Title: t-SNARE coiled-coil homology domain-containing protein (syx-18) in Caenorhabditis elegans

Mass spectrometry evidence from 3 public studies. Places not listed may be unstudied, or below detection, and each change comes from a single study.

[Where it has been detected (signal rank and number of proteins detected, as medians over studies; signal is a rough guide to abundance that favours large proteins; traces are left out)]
- whole animal: no. 3500 of 6000 (1 study)
- young adult: no. 3400 of 4900 (1 study)

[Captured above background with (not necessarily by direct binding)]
- DAF-16::TurboID pull-down vs control line pull-down, wild-type background — streptavidin pull-downs of biotinylated proteins from whole Caenorhabditis elegans animals — quantified only in DAF-16 wild type (n=3)